Title: Neto1 Neuropilin and tolloid-like protein 1, Mus musculus

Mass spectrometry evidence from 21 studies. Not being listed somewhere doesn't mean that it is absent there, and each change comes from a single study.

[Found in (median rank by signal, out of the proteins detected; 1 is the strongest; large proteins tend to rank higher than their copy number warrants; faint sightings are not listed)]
striatum — #3500 of 7700 (2 studies, 2900 to 4100)
hippocampus — #3400 of 6600 (10 studies, middle half 3100 to 3700)
cerebral cortex — #4100 of 7100 (4 studies, 4000 to 4300)
brain — #4800 of 7600 (4 studies, 3500 to 5600)
hippocampal neurons — #5200 of 8000 (1 study)
cortical neurons — #5500 of 8600 (1 study)

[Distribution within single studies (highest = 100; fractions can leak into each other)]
hippocampus 100, frontal cortex 97, olfactory bulb 64, striatum 51, down to tectum 28

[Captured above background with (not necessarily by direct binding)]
streptavidin pull-downs of biotinylated proteins from mouse cortical neurons | PSD95 turboID vs cytosolic turboID | 7.1x (n=2)
streptavidin pull-downs of biotinylated proteins from mouse cortical neurons | PSD95 turboID vs no turboID | quantified only in PSD95 turboID (n=2)
biotinylated proteins captured from hippocampal CA1 pyramidal neurons of mice | PSD95 intrabody-TurboID vs control TurboID, wild-type mice, 1 month | 8.3x (n=4)
biotinylated proteins captured from hippocampal CA1 pyramidal neurons of mice | PSD95 intrabody-TurboID vs control TurboID, AppNL-G-F mice, 1 month | 7.9x (n=4)
biotinylated proteins captured from hippocampal CA1 pyramidal neurons of mice | PSD95 intrabody-TurboID vs control TurboID, wild-type mice, 6 months | 9.5x (n=4)
biotinylated proteins captured from hippocampal CA1 pyramidal neurons of mice | PSD95 intrabody-TurboID vs control TurboID, AppNL-G-F mice, 6 months | 7.9x (n=4); this study has 3 more such comparisons
primary hippocampal neurons from wild-type neonatal mice cultured to DIV12, biotinylated by antibody-guided proximity labeling | anti-IgLON5 antibody-induced IgLON5 cluster proximity labeling vs control IgG labeling | 4.1x (n=4)
streptavidin pull-downs from somatosensory cortex of Tlx3-Cre mice (layer 5 IT neurons) | PSD-targeted TurboID vs no TurboID | quantified only in Tlx3 PSD (n=2)
streptavidin pull-downs from somatosensory cortex of Sim1-Cre mice (layer 5 PT neurons) | PSD-targeted TurboID vs no TurboID | quantified only in Sim1 PSD (n=2)

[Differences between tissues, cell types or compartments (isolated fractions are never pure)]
Mus musculus | cerebellum vs frontal cortex | quantified only in Frontal cortex (n=8)